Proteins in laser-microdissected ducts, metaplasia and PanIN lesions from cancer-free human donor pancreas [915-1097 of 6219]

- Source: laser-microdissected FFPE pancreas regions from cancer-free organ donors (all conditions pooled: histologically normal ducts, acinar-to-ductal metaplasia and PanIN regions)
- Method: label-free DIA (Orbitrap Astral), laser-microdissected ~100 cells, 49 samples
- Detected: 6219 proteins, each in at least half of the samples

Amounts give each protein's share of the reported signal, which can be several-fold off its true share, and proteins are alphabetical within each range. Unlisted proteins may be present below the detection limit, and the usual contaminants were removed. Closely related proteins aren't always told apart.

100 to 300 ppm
Palmitoyl-protein thioesterase ABHD10, mitochondrial (ABHD10); sn-1-specific diacylglycerol lipase ABHD11 (ABHD11); Acyl-coenzyme A thioesterase 13 (ACOT13); Mitochondrial inner membrane m-AAA protease component AFG3L2 (AFG3L2); Aldehyde dehydrogenase, dimeric NADP-preferring (ALDH3A1); Aldehyde dehydrogenase family 3 member A2 (ALDH3A2); Fructose-bisphosphate aldolase C (ALDOC); AP-1 complex subunit beta-1 (AP1B1); Arginine and glutamate-rich protein 1 (ARGLU1).
Rho GTPase-activating protein 1 (ARHGAP1); ADP-ribosylation factor-like protein 8B (ARL8B); Actin-related protein 2/3 complex subunit 1B (ARPC1B); Beta-arrestin-1 (ARRB1); ATP synthase peripheral stalk subunit F6, mitochondrial (ATP5PF); 3'(2'),5'-bisphosphate nucleotidase 1 (BPNT1); Calcium-dependent secretion activator 2 (CADPS2); Carbonyl reductase [NADPH] 3 (CBR3); Chromobox protein homolog 3 (CBX3).
CD2-associated protein (CD2AP); Cyclin-dependent kinase 9 (CDK9); MICOS complex subunit MIC19 (CHCHD3); Charged multivesicular body protein 2a (CHMP2A); Claudin-18 (CLDN18); Clathrin interactor 1 (CLINT1); Coactosin-like protein (COTL1); Cleavage and polyadenylation specificity factor subunit 7 (CPSF7); Adapter molecule crk (CRK).
Casein kinase II subunit alpha (CSNK2A1); Chymotrypsin-like protease CTRL-1 (CTRL); Cytochrome b5 (CYB5A); Cytoplasmic FMR1-interacting protein 1 (CYFIP1); Cysteine-rich and transmembrane domain-containing protein 1 (CYSTM1); Death-associated protein 1 (DAP); DAZ-associated protein 1 (DAZAP1); Acyl-CoA-binding protein (DBI); Dynactin subunit 2 (DCTN2).
DDRGK domain-containing protein 1 (DDRGK1); ATP-dependent RNA helicase DDX3X (DDX3X); DnaJ homolog subfamily B member 1 (DNAJB1); DnaJ homolog subfamily C member 3 (DNAJC3); Dipeptidyl peptidase 2 (DPP7); Protein dpy-30 homolog (DPY30); Dynein light chain 2, cytoplasmic (DYNLL2); Eukaryotic translation initiation factor 2 subunit 1 (EIF2S1); Eukaryotic translation initiation factor 4 gamma 1 (EIF4G1).
Eukaryotic translation initiation factor 5 (EIF5); EMILIN-1 (EMILIN1); Echinoderm microtubule-associated protein-like 2 (EML2); Echinoderm microtubule-associated protein-like 4 (EML4); Fumarylacetoacetase (FAH); Fatty acid synthase (FASN); Peptidyl-prolyl cis-trans isomerase FKBP4 (FKBP4); RNA-binding protein FXR1 (FXR1); Glucose-6-phosphate 1-dehydrogenase (G6PD).
Galactose mutarotase (GALM); Cytosolic beta-glucosidase (GBA3); GMP synthase [glutamine-hydrolyzing] (GMPS); Guanine nucleotide-binding protein G(I)/G(S)/G(O) subunit gamma-5 (GNG5); Histone deacetylase 1 (HDAC1); Heme-binding protein 1 (HEBP1); Non-histone chromosomal protein HMG-14 (HMGN1); Histamine N-methyltransferase (HNMT); Heterogeneous nuclear ribonucleoprotein C-like 3 (HNRNPCL3/HNRNPCL1/HNRNPCL4).
Heterogeneous nuclear ribonucleoprotein U-like protein 1 (HNRNPUL1); (3R)-3-hydroxyacyl-CoA dehydrogenase (HSD17B8); Hydroxysteroid dehydrogenase-like protein 2 (HSDL2); Isoleucine--tRNA ligase, cytoplasmic (IARS1); Isochorismatase domain-containing protein 1 (ISOC1); Integrin alpha-6 (ITGA6); Laminin subunit beta-2 (LAMB2); Ragulator complex protein LAMTOR3 (LAMTOR3); Galectin-2 (LGALS2).
Phospholysine phosphohistidine inorganic pyrophosphate phosphatase (LHPP); Lon protease homolog, mitochondrial (LONP1); Lipoma-preferred partner (LPP); Lanosterol synthase (LSS); Leukotriene A-4 hydrolase (LTA4H); Acyl-protein thioesterase 2 (LYPLA2); Mitogen-activated protein kinase 13 (MAPK13); Microtubule-associated protein RP/EB family member 1 (MAPRE1); Myristoylated alanine-rich C-kinase substrate (MARCKS).
Methionine--tRNA ligase, cytoplasmic (MARS1); NAD-dependent malic enzyme, mitochondrial (ME2); Glutathione S-transferase 3, mitochondrial (MGST3); Melanophilin (MLPH); MOB kinase activator 1B (MOB1B/MOB1A); Mannosyl-oligosaccharide glucosidase (MOGS); Mitochondrial amidoxime reducing component 2 (MTARC2); Protein LYRIC (MTDH); Myeloid-derived growth factor (MYDGF).
Asparagine--tRNA ligase, cytoplasmic (NARS1); Protein NDRG1 (NDRG1); NADH dehydrogenase [ubiquinone] 1 alpha subcomplex subunit 2 (NDUFA2); NADH dehydrogenase [ubiquinone] 1 alpha subcomplex subunit 9, mitochondrial (NDUFA9); NADH dehydrogenase [ubiquinone] 1 beta subcomplex subunit 10 (NDUFB10); NADH dehydrogenase [ubiquinone] 1 beta subcomplex subunit 4 (NDUFB4); NADH dehydrogenase [ubiquinone] iron-sulfur protein 3, mitochondrial (NDUFS3); Deaminated glutathione amidase (NIT1); Nucleoside diphosphate kinase 3 (NME3).
NSFL1 cofactor p47 (NSFL1C); Protein kinase C and casein kinase substrate in neurons protein 2 (PACSIN2); Bifunctional phosphoribosylaminoimidazole carboxylase/phosphoribosylaminoimidazole succinocarboxamide synthetase (PAICS); Protein PAXX (PAXX); Phenazine biosynthesis-like domain-containing protein (PBLD); Programmed cell death protein 10 (PDCD10); Peroxisomal trans-2-enoyl-CoA reductase (PECR); Perilipin-3 (PLIN3); Protein phosphatase 1 regulatory subunit 7 (PPP1R7).
Prolyl endopeptidase (PREP); cAMP-dependent protein kinase catalytic subunit beta (PRKACB); Proteasome subunit alpha type-6 (PSMA6); Proteasome subunit beta type-3 (PSMB3); Proteasome subunit beta type-7 (PSMB7); 26S proteasome regulatory subunit 4 (PSMC1); 26S proteasome regulatory subunit 6B (PSMC4); 26S proteasome regulatory subunit 8 (PSMC5); 26S proteasome non-ATPase regulatory subunit 11 (PSMD11).
26S proteasome non-ATPase regulatory subunit 13 (PSMD13); 26S proteasome non-ATPase regulatory subunit 2 (PSMD2); 26S proteasome non-ATPase regulatory subunit 5 (PSMD5); N-acetyltaurine hydrolase (PTER); Receptor-type tyrosine-protein phosphatase kappa (PTPRK); Poly(U)-binding-splicing factor PUF60 (PUF60); Dihydropteridine reductase (QDPR); Ras-related protein Rab-2A (RAB2A); Ras-related protein Rab-3D (RAB3D).
Ras-related protein Rab-5B (RAB5B); Ras-related protein Ral-A (RALA); Ran-specific GTPase-activating protein (RANBP1); RNA-binding protein 8A (RBM8A); Replication protein A 70 kDa DNA-binding subunit (RPA1); Large ribosomal subunit protein uL3 (RPL3); Large ribosomal subunit protein uL18 (RPL5); RNA transcription, translation and transport factor protein (RTRAF); Scaffold attachment factor B1 (SAFB).
Serine--tRNA ligase, cytoplasmic (SARS1); Spliceosome associated factor 3, U4/U6 recycling protein (SART3); Saccharopine dehydrogenase-like oxidoreductase (SCCPDH); Protein scribble homolog (SCRIB); Protein transport protein Sec61 subunit alpha isoform 1 (SEC61A1); Selenide, water dikinase 2 (SEPHS2); Septin-11 (SEPTIN11); Splicing factor 3B subunit 1 (SF3B1); Sideroflexin-3 (SFXN3).
Serine hydroxymethyltransferase, mitochondrial (SHMT2); Solute carrier family 12 member 2 (SLC12A2); Mitochondrial dicarboxylate carrier (SLC25A10); Choline transporter-like protein 2 (SLC44A2); SRA stem-loop-interacting RNA-binding protein, mitochondrial (SLIRP); Structural maintenance of chromosomes protein 1A (SMC1A); U2 small nuclear ribonucleoprotein A' (SNRPA1); Serine/arginine-rich splicing factor 11 (SRSF11); Serine/arginine-rich splicing factor 4 (SRSF4).
FACT complex subunit SSRP1 (SSRP1); Sulfotransferase 1A1 (SULT1A1); Synaptogyrin-2 (SYNGR2); TAR DNA-binding protein 43 (TARDBP); Transcription elongation regulator 1 (TCERG1); Transcription factor A, mitochondrial (TFAM); THUMP domain-containing protein 1 (THUMPD1); Triokinase/FMN cyclase (TKFC); Talin-1 (TLN1).
Transmembrane emp24 domain-containing protein 5 (TMED5); Transmembrane protein 33 (TMEM33); Transmembrane protein 43 (TMEM43); Mechanosensitive cation channel TMEM63A (TMEM63A); 182 kDa tankyrase-1-binding protein (TNKS1BP1); Toll-interacting protein (TOLLIP); DNA topoisomerase 2-beta (TOP2B); Tumor protein D52 (TPD52); Tropomyosin alpha-1 chain (TPM1).
Tripeptidyl-peptidase 1 (TPP1); Trafficking protein particle complex subunit 3 (TRAPPC3); Translin (TSN); NEDD8-conjugating enzyme Ubc12 (UBE2M); E3 ubiquitin-protein ligase UBR4 (UBR4); Ubiquitin-fold modifier-conjugating enzyme 1 (UFC1); UDP-glucuronosyltransferase 2B15 (UGT2B15); Cytochrome b-c1 complex subunit 2, mitochondrial (UQCRC2); Vasodilator-stimulated phosphoprotein (VASP).
Villin-like protein (VILL); 5'-3' exoribonuclease 2 (XRN2); Y-box-binding protein 1 (YBX1).